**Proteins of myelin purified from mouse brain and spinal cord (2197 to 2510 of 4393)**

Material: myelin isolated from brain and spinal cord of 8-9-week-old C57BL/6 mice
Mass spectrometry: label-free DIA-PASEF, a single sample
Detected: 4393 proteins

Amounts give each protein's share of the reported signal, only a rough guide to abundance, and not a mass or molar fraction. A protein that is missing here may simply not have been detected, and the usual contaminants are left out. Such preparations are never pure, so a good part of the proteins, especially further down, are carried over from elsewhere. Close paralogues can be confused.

rank	gene	protein	share (ppm)	usual_location
2197	Bcl2l13	Bcl-2-like protein 13	59	mitochondrion
2198	Kcna3	Potassium voltage-gated channel subfamily A member 3	59	cell membrane
2199	Cryz	Quinone oxidoreductase	59	cytoplasm
2200	Cdipt	CDP-diacylglycerol--inositol 3-phosphatidyltransferase	59	endoplasmic reticulum and cell membrane
2201	Arhgef7	Rho guanine nucleotide exchange factor 7	59	cell junction and focal adhesion
2202	Gsk3b	Glycogen synthase kinase-3 beta	59	cytoplasm and nucleus
2203	Ano6	Anoctamin-6	59	cell membrane
2204	Mrps9	Small ribosomal subunit protein uS9m	59	mitochondrion
2205	Uqcc1	Ubiquinol-cytochrome c reductase complex assembly factor 1	58	mitochondrion and cytoplasmic vesicle
2206	Snta1	Alpha-1-syntrophin	58	cell membrane and sarcolemma
2207	Rap2c	Ras-related protein Rap-2c	58	cytoplasm and recycling endosome membrane
2208	Hhatl	Protein-cysteine N-palmitoyltransferase HHAT-like protein	58	endoplasmic reticulum
2209	Numbl	Numb-like protein	58	cytoplasm
2210	Cdc42ep2	Cdc42 effector protein 2	58	endomembrane system and cytoplasm
2211	Rptor	Regulatory-associated protein of mTOR	58	cytoplasm and lysosome
2212	Tmx4	Thioredoxin-related transmembrane protein 4	58	nucleus and endoplasmic reticulum
2213	Phlda3	Pleckstrin homology-like domain family A member 3	58	cytoplasm and membrane
2214	Surf1	Surfeit locus protein 1	58	mitochondrion
2215	Tmcc2	Transmembrane and coiled-coil domains protein 2	58	endoplasmic reticulum
2216	Plaa	Phospholipase A-2-activating protein	58	nucleus and cytoplasm
2217	Homer3	Homer protein homolog 3	58	cytoplasm and postsynaptic density
2218	Dennd11	DENN domain-containing protein 11	58	
2219	Nit1	Deaminated glutathione amidase	58	mitochondrion and cytoplasm
2220	Ralb	Ras-related protein Ral-B	58	cell membrane and midbody
2221	Unc13a	Protein unc-13 homolog A	58	cytoplasm and cell membrane
2222	Edil3	EGF-like repeat and discoidin I-like domain-containing protein 3	58	secreted
2223	Dpy19l1	Protein C-mannosyl-transferase DPY19L1	58	endoplasmic reticulum
2224	Ethe1	Persulfide dioxygenase ETHE1, mitochondrial	58	cytoplasm and nucleus
2225	Tbc1d15	TBC1 domain family member 15	58	cytoplasm
2226	Cdh6	Cadherin-6	58	cell membrane
2227	Ppp1r2	Protein phosphatase inhibitor 2	58	
2228	Abca7	ATP-binding cassette sub-family A member 7	58	cell membrane and Golgi
2229	Bicd2	Protein bicaudal D homolog 2	58	Golgi and cytoplasm
2230	Ide	Insulin-degrading enzyme	58	cytoplasm and cytosol
2231	Esyt2	Extended synaptotagmin-2	58	cell membrane and endoplasmic reticulum
2232	Dclk1	Serine/threonine-protein kinase DCLK1	58	
2233	Ddhd2	Triacylglycerol hydrolase DDHD2	58	cytoplasm and cytosol
2234	Mtmr1	Phosphatidylinositol-3-phosphate phosphatase MTMR1	58	cell membrane and cytoplasm
2235	Mesd	LRP chaperone MESD	57	endoplasmic reticulum
2236	Mtss1	Protein MTSS 1	57	cytoplasm and cytoskeleton
2237	Dbn1	Drebrin	57	cytoplasm and cell projection
2238	Dnajb6	DnaJ homolog subfamily B member 6	57	cytoplasm and perinuclear region
2239	Pip4k2c	Phosphatidylinositol 5-phosphate 4-kinase type-2 gamma	57	endoplasmic reticulum and cytoplasm
2240	Reep3	Receptor expression-enhancing protein 3	57	endoplasmic reticulum
2241	Pcsk1n	ProSAAS	57	secreted and Golgi
2242	Ccdc88a	Girdin	57	cell membrane and cytoplasm
2243	Cul1	Cullin-1	57	
2244	Taok1	Serine/threonine-protein kinase TAO1	57	cytoplasm
2245	Cops7a	COP9 signalosome complex subunit 7a	57	cytoplasm and nucleus
2246	Asns	Asparagine synthetase [glutamine-hydrolyzing]	57	
2247	Itch	E3 ubiquitin-protein ligase Itchy	57	cell membrane and cytoplasm
2248	Cpt1a	Carnitine O-palmitoyltransferase 1, liver isoform	57	mitochondrion
2249	Bclaf1	Bcl-2-associated transcription factor 1	57	cytoplasm and nucleus
2250	Ccdc136	Coiled-coil domain-containing protein 136	57	cytoplasmic vesicle and secretory vesicle
2251	Zdhhc14	Palmitoyltransferase ZDHHC14	57	endoplasmic reticulum and Golgi
2252	Arf4	ADP-ribosylation factor 4	57	Golgi and membrane
2253	Ppp2r5e	Serine/threonine-protein phosphatase 2A 56 kDa regulatory subunit epsilon isoform	57	cytoplasm
2254	Spart	Spartin	57	cytoplasm and midbody
2255	Abhd4	(Lyso)-N-acylphosphatidylethanolamine lipase	57	
2256	Nmnat3	Nicotinamide/nicotinic acid mononucleotide adenylyltransferase 3	57	mitochondrion
2257	Ephb2	Ephrin type-B receptor 2	57	cell membrane and cell projection
2258	Clip3	CAP-Gly domain-containing linker protein 3	57	cell membrane and cytoplasm
2259	Thnsl1	Threonine synthase-like 1	57	
2260	Pard3	Partitioning defective 3 homolog	57	cytoplasm and endomembrane system
2261	Csnk2b	Casein kinase II subunit beta	56	nucleus
2262	Tmem11	Transmembrane protein 11, mitochondrial	56	mitochondrion
2263	Igsf11	Immunoglobulin superfamily member 11	56	cell membrane
2264	Pgrmc2	Membrane-associated progesterone receptor component 2	56	membrane and nucleus
2265	Psmb7	Proteasome subunit beta type-7	56	cytoplasm and nucleus
2266	Tfeb	Transcription factor EB	56	nucleus and cytoplasm
2267	Hnrnpa0	Heterogeneous nuclear ribonucleoprotein A0	56	nucleus
2268	Lsm2	U6 snRNA-associated Sm-like protein LSm2	56	nucleus
2269	Ppp6c	Serine/threonine-protein phosphatase 6 catalytic subunit	56	mitochondrion and cytoplasm
2270	Als2	Alsin	56	
2271	Sorbs3	Vinexin	56	cell junction and focal adhesion
2272	Lcp1	Plastin-2	56	cytoplasm and cytoskeleton
2273	Phyhip	Phytanoyl-CoA hydroxylase-interacting protein	56	
2274	Vps11	Vacuolar protein sorting-associated protein 11 homolog	56	late endosome membrane and lysosome
2275	Stt3a	Dolichyl-diphosphooligosaccharide--protein glycosyltransferase subunit STT3A	56	endoplasmic reticulum
2276	Sec31a	Protein transport protein Sec31A	56	cytoplasm and cytoplasmic vesicle
2277	Kpna3	Importin subunit alpha-4	56	cytoplasm and nucleus
2278	Slc24a2	Sodium/potassium/calcium exchanger 2	56	cell membrane
2279	Ube2m	NEDD8-conjugating enzyme Ubc12	56	
2280	Sri	Sorcin	56	cytoplasm and sarcoplasmic reticulum membrane
2281	Ppt1	Palmitoyl-protein thioesterase 1	56	lysosome and secreted
2282	Snx5	Sorting nexin-5	56	endosome and early endosome
2283	Xpnpep1	Xaa-Pro aminopeptidase 1	56	cytoplasm and cytosol
2284	Rab4b	Ras-related protein Rab-4B	56	cell membrane and early endosome membrane
2285	Abhd5	1-acylglycerol-3-phosphate O-acyltransferase ABHD5	56	cytoplasm and lipid droplet
2286	Txndc9	Thioredoxin domain-containing protein 9	56	cytoplasm and nucleus
2287	Cryzl2	Quinone oxidoreductase-like protein 2	56	
2288	Naa25	N-alpha-acetyltransferase 25, NatB auxiliary subunit	56	cytoplasm
2289	Serbp1	SERPINE1 mRNA-binding protein 1	56	cytoplasm and nucleus
2290	Emc2	ER membrane protein complex subunit 2	55	endoplasmic reticulum
2291	Dapk3	Death-associated protein kinase 3	55	nucleus and pml body
2292	Coro2b	Coronin-2B	55	cytoplasm and cytoskeleton
2293	Ppa1	Inorganic pyrophosphatase	55	cytoplasm
2294	Nrip2	Nuclear receptor-interacting protein 2	55	nucleus
2295	Slc25a27	Mitochondrial uncoupling protein 4	55	mitochondrion and cell projection
2296	Cep170b	Centrosomal protein of 170 kDa protein B	55	cytoplasm and cytoskeleton
2297	Q9CYI0	Protein Njmu-R1	55	
2298	Abi2	Abl interactor 2	55	cell projection and lamellipodium
2299	Magi1	Membrane-associated guanylate kinase, WW and PDZ domain-containing protein 1	55	cytoplasm and cell membrane
2300	Shh	Sonic hedgehog protein	55	endoplasmic reticulum and Golgi
2301	Scfd1	Sec1 family domain-containing protein 1	55	cytoplasm and endoplasmic reticulum
2302	Wwp1	NEDD4-like E3 ubiquitin-protein ligase WWP1	55	cytoplasm and cell membrane
2303	Selenow	Selenoprotein W	55	cytoplasm
2304	Palld	Palladin	55	cytoplasm and cytoskeleton
2305	Decr1	2,4-dienoyl-CoA reductase [(3E)-enoyl-CoA-producing], mitochondrial	55	mitochondrion
2306	Smc1a	Structural maintenance of chromosomes protein 1A	55	nucleus and chromosome
2307	Cstb	Cystatin-B	55	cytoplasm
2308	Stub1	E3 ubiquitin-protein ligase CHIP	55	cytoplasm and nucleus
2309	Mtarc2	Mitochondrial amidoxime reducing component 2	55	mitochondrion and peroxisome
2310	Myl9	Myosin regulatory light polypeptide 9	55	cytoplasm and cytoskeleton
2311	Rab3gap1	Rab3 GTPase-activating protein catalytic subunit	55	cytoplasm and endoplasmic reticulum
2312	Fmnl1	Formin-like protein 1	55	cytoplasm and cell membrane
2313	Sec61a1	Protein transport protein Sec61 subunit alpha isoform 1	55	endoplasmic reticulum
2314	Rgs6	Regulator of G-protein signaling 6	55	cytoplasm and cytosol
2315	Faah	Fatty-acid amide hydrolase 1	55	endoplasmic reticulum and Golgi
2316	Wdr20	WD repeat-containing protein 20	55	
2317	Brk1	Protein BRICK1	55	cytoplasm and cytoskeleton
2318	Pef1	Peflin	55	cytoplasm and endoplasmic reticulum
2319	Psmd13	26S proteasome non-ATPase regulatory subunit 13	54	
2320	Prps1l1	ribose-phosphate diphosphokinase	54	
2321	Mtdh	Protein LYRIC	54	endoplasmic reticulum and nucleus
2322	Cpne3	Copine-3	54	nucleus and cytoplasm
2323	Osbp2	Oxysterol-binding protein 2	54	membrane and cytoplasmic vesicle
2324	Farsb	Phenylalanine--tRNA ligase beta subunit	54	cytoplasm
2325	Sec24b	SEC24 homolog B, COPII coat complex component	54	
2326	Fam120c	Constitutive coactivator of PPAR-gamma-like protein 2	54	
2327	Bcas3	BCAS3 microtubule associated cell migration factor	54	nucleus and cytoplasm
2328	Cnpy3	Protein canopy homolog 3	54	endoplasmic reticulum
2329	Tmem163	Transmembrane protein 163	54	cytoplasmic vesicle and secretory vesicle
2330	Adsl	Adenylosuccinate lyase	54	
2331	Slc25a10	Mitochondrial dicarboxylate carrier	54	mitochondrion
2332	Nudc	Nuclear migration protein nudC	54	cytoplasm and cytoskeleton
2333	Cops6	COP9 signalosome complex subunit 6	54	cytoplasm and nucleus
2334	Rplp2	Large ribosomal subunit protein P2	54	
2335	Psmd2	26S proteasome non-ATPase regulatory subunit 2	54	
2336	Ssr4	Translocon-associated protein subunit delta	54	endoplasmic reticulum
2337	Abhd10	Palmitoyl-protein thioesterase ABHD10, mitochondrial	54	mitochondrion
2338	Tln2	Talin-2	54	cytoplasm and cell junction
2339	Akap7	A-kinase anchor protein 7 isoform gamma	54	nucleus and cytoplasm
2340	Ewsr1	RNA-binding protein EWS	54	nucleus and cytoplasm
2341	Ipo7	Importin-7	54	cytoplasm and nucleus
2342	Nlgn4l	Neuroligin 4-like	54	cell membrane and postsynaptic cell membrane
2343	Opa3	Optic atrophy 3 protein homolog	53	mitochondrion
2344	Cmtm6	CKLF-like MARVEL transmembrane domain-containing protein 6	53	cell membrane and early endosome membrane
2345	Itsn2	Intersectin-2	53	cytoplasm
2346	Xpo1	Exportin-1	53	cytoplasm and nucleus
2347	Fry	Protein furry homolog	53	cytoplasm and cytoskeleton
2348	Acot11	Acyl-coenzyme A thioesterase 11	53	mitochondrion and cytoplasm
2349	Epn1	Epsin-1	53	cytoplasm and cell membrane
2350	Bckdk	Branched-chain alpha-ketoacid dehydrogenase kinase	53	mitochondrion
2351	Pfdn2	Prefoldin subunit 2	53	nucleus and cytoplasm
2352	Dcakd	Dephospho-CoA kinase domain-containing protein	53	
2353	Lta4h	Leukotriene A-4 hydrolase	53	cytoplasm
2354	Gnb4	Guanine nucleotide-binding protein subunit beta-4	53	
2355	Nrcam	Neuronal cell adhesion molecule	53	cell membrane and cell projection
2356	Mindy1	Ubiquitin carboxyl-terminal hydrolase MINDY-1	53	
2357	Emc3	ER membrane protein complex subunit 3	53	endoplasmic reticulum
2358	Iscu	Iron-sulfur cluster assembly enzyme ISCU	53	mitochondrion
2359	Rpl22	Large ribosomal subunit protein eL22	53	cytoplasm
2360	Eif3a	Eukaryotic translation initiation factor 3 subunit A	53	cytoplasm and cytoskeleton
2361	Rpl36	Large ribosomal subunit protein eL36	53	cytoplasm and cytosol
2362	Mrps35	Small ribosomal subunit protein mS35	53	mitochondrion
2363	Slc25a17	Peroxisomal membrane protein PMP34	53	cytoplasm and peroxisome
2364	Osbpl6	Oxysterol-binding protein-related protein 6	53	nucleus and cytoplasm
2365	Adpgk	ADP-dependent glucokinase	53	secreted
2366	Jam2	Junctional adhesion molecule B	53	cell membrane and cell junction
2367	Mvb12b	Multivesicular body subunit 12B	53	endosome and late endosome membrane
2368	Ap3d1	AP-3 complex subunit delta-1	53	cytoplasm and Golgi
2369	Slco3a1	Solute carrier organic anion transporter family member 3A1	53	basolateral cell membrane and apical cell membrane
2370	Itm2c	Integral membrane protein 2C	53	lysosome and cell membrane
2371	Sh3bgrl	Adapter Sh3bgrl	53	cytoplasm and cytosol
2372	Dhrs4	Dehydrogenase/reductase SDR family member 4	52	peroxisome
2373	Serpina1e	Alpha-1-antitrypsin 1-5	52	secreted
2374	Mrps6	Small ribosomal subunit protein bS6m	52	mitochondrion
2375	Pag1	Phosphoprotein associated with glycosphingolipid-enriched microdomains 1	52	cell membrane
2376	Rnpep	Aminopeptidase B	52	secreted
2377	Vps36	Vacuolar protein-sorting-associated protein 36	52	cytoplasm and endosome
2378	Map7d1	MAP7 domain-containing protein 1	52	cytoplasm and cytoskeleton
2379	Wnk2	Serine/threonine-protein kinase WNK2	52	cytoplasm and cell membrane
2380	Cmpk2	UMP-CMP kinase 2, mitochondrial	52	mitochondrion
2381	Strn	Striatin	52	cytoplasm and membrane
2382	Phkb	Phosphorylase b kinase regulatory subunit beta	52	cell membrane
2383	Arhgap5	Rho GTPase-activating protein 5	52	cytoplasm and cell membrane
2384	Vkorc1l1	Vitamin K epoxide reductase complex subunit 1-like protein 1	52	endoplasmic reticulum
2385	Plaat3	Phospholipase A and acyltransferase 3	52	cell membrane and cytoplasm
2386	Mospd2	Motile sperm domain-containing protein 2	52	endoplasmic reticulum
2387	Cdh15	Cadherin-15	52	cell membrane
2388	Lzts2	Leucine zipper putative tumor suppressor 2	52	cytoplasm and cytoskeleton
2389	Hm13	Signal peptide peptidase	52	endoplasmic reticulum and membrane
2390	Ggct	Gamma-glutamylcyclotransferase	52	
2391	Nt5dc3	5'-nucleotidase domain-containing protein 3	51	
2392	Vps26c	Vacuolar protein sorting-associated protein 26C	51	endosome
2393	Asap1	Arf-GAP with SH3 domain, ANK repeat and PH domain-containing protein 1	51	cytoplasm and membrane
2394	Rtn4ip1	NAD(P)H oxidoreductase RTN4IP1, mitochondrial	51	mitochondrion
2395	Itgb3	Integrin beta-3	51	cell membrane and cell projection
2396	Sez6l2	Seizure 6-like protein 2	51	cell membrane and endoplasmic reticulum
2397	Gcn1	Stalled ribosome sensor GCN1	51	cytoplasm
2398	Rbmxl1	RNA binding motif protein, X-linked-like-1	51	nucleus
2399	Jagn1	Protein jagunal homolog 1	51	endoplasmic reticulum
2400	Golph3	Golgi phosphoprotein 3	51	Golgi and mitochondrion
2401	Tacc1	Transforming acidic coiled-coil-containing protein 1	51	cytoplasm and nucleus
2402	Cnot1	CCR4-NOT transcription complex subunit 1	51	cytoplasm and p-body
2403	Csde1	Cold shock domain-containing protein E1	51	cytoplasm and stress granule
2404	Hpca	Neuron-specific calcium-binding protein hippocalcin	51	cytoplasm and cytosol
2405	Ap3b2	AP-3 complex subunit beta-2	51	cytoplasmic vesicle and clathrin-coated vesicle membrane
2406	Rab11fip5	Rab11 family-interacting protein 5	51	cytoplasm and recycling endosome membrane
2407	Dctn6	Dynactin subunit 6	51	cytoplasm and cytoskeleton
2408	Fabp3	Fatty acid-binding protein, heart	51	cytoplasm
2409	Lrrc8c	Volume-regulated anion channel subunit LRRC8C	51	cell membrane and endoplasmic reticulum
2410	Ube2d3/Ube2d2	Ubiquitin-conjugating enzyme E2 D3	51	cell membrane and endosome membrane
2411	Rogdi	Protein rogdi homolog	51	nucleus and presynapse
2412	Nt5e	5'-nucleotidase	51	cell membrane
2413	Vav3	Guanine nucleotide exchange factor VAV3	50	
2414	Adgrl1	Adhesion G protein-coupled receptor L1	50	cell membrane and cell projection
2415	Csnk1d	Casein kinase I isoform delta	50	cytoplasm and nucleus
2416	Trim36	E3 ubiquitin-protein ligase Trim36	50	cytoplasm and cytoplasmic vesicle
2417	Bet1	BET1 homolog	50	endoplasmic reticulum and Golgi
2418	Lmf1	Lipase maturation factor 1	50	endoplasmic reticulum
2419	Srp14	Signal recognition particle 14 kDa protein	50	cytoplasm
2420	Sos1	Son of sevenless homolog 1	50	
2421	Entpd3	Ectonucleoside triphosphate diphosphohydrolase 3	50	cell membrane
2422	Scn8a	Sodium channel protein type 8 subunit alpha	50	cell membrane and cell projection
2423	Eif4g1	Eukaryotic translation initiation factor 4 gamma 1	50	cytoplasm and nucleus
2424	Arfgef1	Brefeldin A-inhibited guanine nucleotide-exchange protein 1	50	cytoplasm and perinuclear region
2425	Ppp1r12c	Protein phosphatase 1 regulatory subunit 12C	50	cytoplasm and cytoskeleton
2426	Pank4	4'-phosphopantetheine phosphatase	50	cytoplasm
2427	Copa	Coatomer subunit alpha	50	cytoplasm and Golgi
2428	Isca1	Iron-sulfur cluster assembly 1 homolog, mitochondrial	50	mitochondrion
2429	Arsg	Arylsulfatase G	50	lysosome
2430	Marchf5	E3 ubiquitin-protein ligase MARCHF5	50	mitochondrion and endoplasmic reticulum
2431	Cdh10	Cadherin-10	50	cell membrane
2432	Osbpl7	Oxysterol-binding protein	50	
2433	Mtss2	Protein MTSS 2	50	cytoplasm and cell projection
2434	Lztfl1	Leucine zipper transcription factor-like protein 1	50	cytoplasm
2435	Slc27a1	Long-chain fatty acid transport protein 1	50	cell membrane and mitochondrion
2436	Mical3	[F-actin]-monooxygenase MICAL3	50	cytoplasm and cell cortex
2437	Snd1	Staphylococcal nuclease domain-containing protein 1	50	cytoplasm and nucleus
2438	Abhd17c	Alpha/beta hydrolase domain-containing protein 17C	50	recycling endosome membrane and cell projection
2439	Dgkg	Diacylglycerol kinase gamma	50	membrane and cytoplasm
2440	Arl2	ADP-ribosylation factor-like protein 2	50	mitochondrion and cytoplasm
2441	Col18a1	Collagen alpha-1(XVIII) chain	49	secreted and extracellular space
2442	Map7	Ensconsin	49	cytoplasm and perinuclear region
2443	Spry2	Protein sprouty homolog 2	49	cytoplasm and cytoskeleton
2444	Frrs1l	DOMON domain-containing protein FRRS1L	49	cell membrane and synapse
2445	Asah2	Neutral ceramidase	49	cell membrane and membrane raft
2446	Lman2	Vesicular integral-membrane protein VIP36	49	Golgi
2447	Ncan	Neurocan core protein	49	secreted
2448	Ccdc47	PAT complex subunit CCDC47	49	endoplasmic reticulum and rough endoplasmic reticulum membrane
2449	Ssbp1	Single-stranded DNA-binding protein, mitochondrial	49	mitochondrion
2450	Tm9sf2	Transmembrane 9 superfamily member 2	49	endosome membrane and Golgi
2451	Tsc22d4	TSC22 domain family protein 4	49	nucleus and cytoplasm
2452	Tmem143	Transmembrane protein 143	49	membrane
2453	Coq5	2-methoxy-6-polyprenyl-1,4-benzoquinol methylase, mitochondrial	49	mitochondrion
2454	Tagln2	Transgelin-2	49	
2455	Txlna	Alpha-taxilin	49	
2456	Ppm1h	Protein phosphatase 1H	49	nucleus and cytoplasm
2457	Mrps22	Small ribosomal subunit protein mS22	49	mitochondrion
2458	Rapgef4	Rap guanine nucleotide exchange factor 4	49	cytoplasm and membrane
2459	Psmb4	Proteasome subunit beta type-4	49	cytoplasm and nucleus
2460	Abca5	Cholesterol transporter ABCA5	49	Golgi and lysosome
2461	Slc25a51	Mitochondrial nicotinamide adenine dinucleotide transporter SLC25A51	49	mitochondrion
2462	Hnrnpc	Heterogeneous nuclear ribonucleoproteins C1/C2	49	nucleus
2463	Etnk1	Ethanolamine kinase 1	49	cytoplasm
2464	Slc32a1	Vesicular inhibitory amino acid transporter	49	cytoplasmic vesicle membrane and presynapse
2465	Dhrs7	Dehydrogenase/reductase SDR family member 7	49	endoplasmic reticulum
2466	Ppme1	Protein phosphatase methylesterase 1	49	
2467	Zfyve1	Zinc finger FYVE domain-containing protein 1	49	Golgi and endoplasmic reticulum
2468	Ecsit	Evolutionarily conserved signaling intermediate in Toll pathway, mitochondrial	49	cytoplasm and nucleus
2469	Shisa6	Protein shisa-6	49	postsynaptic density membrane
2470	Napepld	N-acyl-phosphatidylethanolamine-hydrolyzing phospholipase D	49	Golgi and early endosome membrane
2471	Actr3b	Actin-related protein 3B	48	cytoplasm and cytoskeleton
2472	Doc2a	Double C2-like domain-containing protein alpha	48	cytoplasmic vesicle and secretory vesicle
2473	Nln	Neurolysin, mitochondrial	48	mitochondrion and cytoplasm
2474	Timm13	Mitochondrial import inner membrane translocase subunit Tim13	48	mitochondrion
2475	Cacna2d3	Voltage-dependent calcium channel subunit alpha-2/delta-3	48	membrane
2476	Mrpl9	Large ribosomal subunit protein bL9m	48	mitochondrion
2477	Anxa1	Annexin A1	48	nucleus and cytoplasm
2478	Mtatp8	ATP synthase F(0) complex subunit 8	48	mitochondrion
2479	Upf2	Regulator of nonsense transcripts 2	48	cytoplasm and perinuclear region
2480	Psme1	Proteasome activator complex subunit 1	48	
2481	Abhd17b	Alpha/beta hydrolase domain-containing protein 17B	48	cell membrane and recycling endosome membrane
2482	Armt1	Damage-control phosphatase ARMT1	48	
2483	Srgap1	SLIT-ROBO Rho GTPase-activating protein 1	48	
2484	Rps10	Small ribosomal subunit protein eS10	48	cytoplasm and nucleus
2485	Mpi	Mannose-6-phosphate isomerase	48	cytoplasm
2486	Faf1	FAS-associated factor 1	48	nucleus
2487	Rps17	Small ribosomal subunit protein eS17	48	cytoplasm and nucleus
2488	Cd38	ADP-ribosyl cyclase/cyclic ADP-ribose hydrolase 1	48	membrane
2489	S100a16	Protein S100-A16	48	nucleus and nucleolus
2490	Pck2	Phosphoenolpyruvate carboxykinase [GTP], mitochondrial	48	mitochondrion
2491	Nptx1	Neuronal pentraxin-1	48	secreted and cytoplasmic vesicle
2492	Rpl30	Large ribosomal subunit protein eL30	48	cytoplasm
2493	Vldlr	Very low-density lipoprotein receptor	48	membrane and clathrin-coated pit
2494	Galc	Galactocerebrosidase	47	lysosome
2495	Ttll12	Tubulin--tyrosine ligase-like protein 12	47	cytoplasm and midbody
2496	Cdh11	Cadherin-11	47	cell membrane
2497	Coasy	Bifunctional coenzyme A synthase	47	cytoplasm and mitochondrion
2498	Hnrnph3	Heterogeneous nuclear ribonucleoprotein H3	47	
2499	Nae1	NEDD8-activating enzyme E1 regulatory subunit	47	cell membrane
2500	Plxnb1	Plexin-B1	47	cell membrane
2501	Nipa1	Magnesium transporter NIPA1	47	cell membrane and early endosome
2502	Psmb2	Proteasome subunit beta type-2	47	cytoplasm and nucleus
2503	Hid1	Protein HID1	47	cytoplasm and Golgi
2504	Arhgef2	Rho guanine nucleotide exchange factor 2	47	cytoplasm and cytoskeleton
2505	Eci2	Enoyl-CoA delta isomerase 2	47	mitochondrion and peroxisome
2506	Rars2	Probable arginine--tRNA ligase, mitochondrial	47	mitochondrion
2507	Katnb1	Katanin p80 WD40 repeat-containing subunit B1	47	cytoplasm and cytoskeleton
2508	Grip2	Glutamate receptor interacting protein 2	47	
2509	Tmem63b	Mechanosensitive cation channel TMEM63B	47	cell membrane and endoplasmic reticulum
2510	Gpx1	Glutathione peroxidase 1	47	cytoplasm and mitochondrion